== Pgant3 (Polypeptide N-acetylgalactosaminyltransferase 3) in Drosophila melanogaster [Q9Y117] ==

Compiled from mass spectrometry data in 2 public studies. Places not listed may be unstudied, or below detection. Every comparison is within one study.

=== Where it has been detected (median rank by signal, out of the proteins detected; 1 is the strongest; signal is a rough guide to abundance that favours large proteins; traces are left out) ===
S2R+ cells [#2900 of 4300 (1 study)]
prepupa [#3900 of 6900 (1 study)]
larva [#3500 of 5000 (1 study)]